Title: Tc00.1047053510243.50 – Adenylate kinase, putative, Trypanosoma cruzi

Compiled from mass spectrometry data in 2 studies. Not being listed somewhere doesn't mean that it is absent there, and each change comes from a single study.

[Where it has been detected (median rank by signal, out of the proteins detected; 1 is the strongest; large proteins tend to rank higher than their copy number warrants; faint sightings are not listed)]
• cultured cells; no. 710 of 1900 (1 study)
• amastigotes; no. 1200 of 4700 (1 study)
• trypomastigotes; no. 1100 of 3400 (1 study)
• cultured cells; no. 1000 of 1900 (1 study)
• epimastigotes; no. 2600 of 7500 (1 study)